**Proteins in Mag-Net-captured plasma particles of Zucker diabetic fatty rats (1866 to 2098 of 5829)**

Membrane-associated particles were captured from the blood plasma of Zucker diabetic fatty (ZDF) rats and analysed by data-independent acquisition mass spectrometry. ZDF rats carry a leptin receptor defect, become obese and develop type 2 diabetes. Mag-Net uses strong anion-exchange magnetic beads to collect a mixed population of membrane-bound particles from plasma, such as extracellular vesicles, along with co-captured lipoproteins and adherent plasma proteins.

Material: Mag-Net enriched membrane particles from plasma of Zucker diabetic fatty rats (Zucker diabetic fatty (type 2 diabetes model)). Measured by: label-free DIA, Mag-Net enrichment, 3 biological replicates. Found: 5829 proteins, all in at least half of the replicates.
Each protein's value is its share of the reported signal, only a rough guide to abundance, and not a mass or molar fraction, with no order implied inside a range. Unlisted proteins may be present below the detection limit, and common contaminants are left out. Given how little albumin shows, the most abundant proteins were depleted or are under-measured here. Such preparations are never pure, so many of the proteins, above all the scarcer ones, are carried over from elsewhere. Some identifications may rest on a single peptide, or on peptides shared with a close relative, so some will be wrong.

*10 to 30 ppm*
• AABR07065782.1
• Abcb7 [known location: mitochondrion]
• Abcg3
• Abhd6 [known location: late endosome membrane and lysosome]
• Abi3bp
• Acad9 [known location: mitochondrion]
• Acads [known location: mitochondrion]
• Aco1 [known location: cytoplasm and cytosol]
• Acp2 [known location: lysosome]
• Adamts13
• Agrn [known location: synapse and cell membrane]
• Akr1e2 [known location: cytoplasm]
• Alad [known location: cytoplasm and cytosol]
• Aldh6a1 [known location: mitochondrion]
• Alox5ap [known location: nucleus and endoplasmic reticulum]
• Ank1
• Ap1ar
• Armc10 [known location: endoplasmic reticulum and mitochondrion]
• Ate1
• Atg2b
• Atg7 [known location: cytoplasm and preautophagosomal structure]
• Atp2b1 [known location: cell membrane and basolateral cell membrane]
• Atp2b4 [known location: cell membrane and cell projection]
• Atp6v1e1 [known location: apical cell membrane and cytoplasmic vesicle]
• Azgp1 [known location: secreted]
• Baz1a
• Bicd2
• Brk1
• Brox [known location: nucleus]
• C18h5orf46
• Cacybp [known location: nucleus and cytoplasm]
• Calcoco1 [known location: cytoplasm and nucleus]
• Cand2 [known location: nucleus]
• Casp6 [known location: cytoplasm and nucleus]
• Cbr1 [known location: cytoplasm]
• Ccdc47 [known location: endoplasmic reticulum and rough endoplasmic reticulum membrane]
• Cd1d [known location: cell membrane and basolateral cell membrane]
• Cd59 [known location: cell membrane and secreted]
• Cdk5rap3 [known location: endoplasmic reticulum and cytoplasm]
• Chgb [known location: secreted]
• Ciao2a
• Clns1a [known location: cytoplasm and cytosol]
• Cltb [known location: cytoplasmic vesicle membrane and membrane]
• Cmip
• Cnmd [known location: secreted and extracellular space]
• Cnot1
• Cog1
• Cog2
• Cpne1 [known location: nucleus and cytoplasm]
• Crk [known location: cytoplasm and cell membrane]
• Csnk2a1 [known location: nucleus]
• Csnk2a2
• Dennd2c
• Dennd4a
• Derl2
• Dgka [known location: cytoplasm and cytosol]
• Dgkg [known location: membrane and cytoplasm]
• Dhrs7
• Dlg1 [known location: cell membrane and basolateral cell membrane]
• Dnajc13
• Dock11
• Dpp7 [known location: lysosome and cytoplasmic vesicle]
• Dsp [known location: cell junction and desmosome]
• Ecpas
• Emc7
• ENSRNOG00000065191
• ENSRNOG00000067894
• ENSRNOG00000068649
• ENSRNOG00000071049
• Epg5
• Esd [known location: cytoplasm and cytoplasmic vesicle]
• Exoc3l2
• Exoc4 [known location: midbody and midbody ring]
• Exoc8 [known location: cytoplasm and perinuclear region]
• F11
• F13b
• F2rl2 [known location: cell membrane]
• Faf2 [known location: cytoplasm and lipid droplet]
• Fam20c
• Farsb
• Fes
• Fez2
• Gas6 [known location: secreted]
• Gbp2 [known location: cytoplasmic vesicle membrane and Golgi]
• Golim4 [known location: Golgi and endosome membrane]
• H6pd
• Hars1
• Hbs1l [known location: cytoplasm]
• Hgs [known location: cytoplasm and early endosome membrane]
• Hibch [known location: mitochondrion]
• Hint2
• Hnrnpf [known location: nucleus and nucleoplasm]
• Igf2r
• Impa1 [known location: cytoplasm]
• Inpp4b
• Inppl1 [known location: cytoplasm and cytosol]
• Kcmf1
• Krit1
• Ktn1
• Lama4
• Lamtor1 [known location: lysosome and late endosome membrane]
• Lap3 [known location: cytoplasm]
• Limd1 [known location: cytoplasm and nucleus]
• Lmo7
• Lpp [known location: nucleus and cytoplasm]
• Lrrc17
• Lsp1
• Lyz1 [known location: secreted]
• Man2c1 [known location: cytoplasm]
• Manba [known location: lysosome]
• Map3k5
• Map4k4
• Mboat7
• Mfn2 [known location: mitochondrion]
• Mfsd10
• Mfsd6
• Mgat2 [known location: Golgi]
• Micu2 [known location: mitochondrion]
• Mmrn2
• Morc4
• Mt-atp8 [known location: mitochondrion]
• Mtarc2 [known location: mitochondrion and peroxisome]
• Mthfd1l
• Mtmr2
• Myo5c
• Napepld [known location: Golgi and early endosome membrane]
• Napg
• Nck1
• Ndufa11 [known location: mitochondrion]
• Ndufa2
• Ndufa3
• Ndufb4
• Ndufs3
• Ndufs4 [known location: mitochondrion]
• Nebl
• Nedd4l
• Nek9
• Niban1 [known location: cytoplasm and membrane]
• Nipsnap1
• Notch1 [known location: cell membrane and late endosome membrane]
• Nudc [known location: cytoplasm and cytoskeleton]
• Ogfr [known location: cytoplasm and perinuclear region]
• Osbpl3
• Otub1 [known location: cytoplasm]
• P2ry12 [known location: cell membrane]
• Paqr4
• Parp3
• Pbdc1
• Pcca [known location: mitochondrion]
• Pdcd6 [known location: endoplasmic reticulum and cytoplasmic vesicle]
• Pdgfc [known location: cytoplasm and cytosol]
• Pdp1 [known location: mitochondrion]
• Pfdn6
• Pign
• Plxdc1
• Ppm1e [known location: nucleus and cytoplasm]
• Ppp2r5e
• Prmt1 [known location: nucleus and nucleoplasm]
• Prps1
• Prpsap2
• Prrc2c
• Pten [known location: cytoplasm and nucleus]
• Ptpre [known location: cell membrane and cytoplasm]
• Ptrh2
• Pycard
• Qdpr
• Rab2b
• Rab4b [known location: cell membrane and early endosome membrane]
• Rabgef1
• Rack1 [known location: cell membrane and cytoplasm]
• Rarres1
• Rdh11
• Rhob [known location: late endosome membrane and cell membrane]
• Ric8a [known location: cytoplasm and cell cortex]
• Ripk3 [known location: cytoplasm and cytosol]
• Ripor2 [known location: cytoplasm and cytoskeleton]
• Rnf14
• Rpl27a [known location: cytoplasm]
• Rpl7a [known location: cytoplasm]
• Rps17 [known location: cytoplasm and nucleus]
• Rps23 [known location: cytoplasm and cytosol]
• Rps26 [known location: cytoplasm and cytosol]
• Rps3a [known location: cytoplasm and nucleus]
• Rskr
• Sdhc
• Sec11c [known location: endoplasmic reticulum]
• Sec23a
• Sec24c
• Selenof [known location: endoplasmic reticulum]
• Selplg
• Sh3kbp1 [known location: cytoplasm and cytoskeleton]
• Sirt2 [known location: nucleus and cytoplasm]
• Slc30a7 [known location: Golgi and cytoplasmic vesicle]
• Slc4a1 [known location: cell membrane and basolateral cell membrane]
• Snx6
• Spats2
• Ssc5d
• Stub1 [known location: cytoplasm and nucleus]
• Stx8 [known location: membrane]
• Sumo2 [known location: nucleus and pml body]
• Susd5
• Syt5 [known location: cytoplasmic vesicle and secretory vesicle]
• Tars1 [known location: cytoplasm]
• Thbd
• Timm50
• Tlcd3a
• Tm7sf3 [known location: cell membrane]
• Tmem123 [known location: membrane]
• Tmem165 [known location: Golgi]
• Tmem167a
• Tpd52l1
• Trap1 [known location: mitochondrion]
• Trappc4 [known location: postsynaptic cell membrane and Golgi]
• Triap1
• Triobp
• Ttc1
• Ttc7b
• Tubal3
• Txndc9 [known location: cytoplasm and nucleus]
• Ube2d3/Ube2d2 [known location: cell membrane and endosome membrane]
• Ube2r2
• Ube3a
• Ufsp2 [known location: endoplasmic reticulum and cytoplasm]
• Usp7 [known location: nucleus and cytoplasm]
• Vps29 [known location: cytoplasm and membrane]
• Vps35l [known location: membrane and endosome]
• Vwa8
• Washc1 [known location: early endosome membrane and recycling endosome membrane]
• Xylt1 [known location: Golgi]
• Yipf4 [known location: Golgi]
• Zdhhc13
• Zdhhc5 [known location: cell membrane]
• Zfp330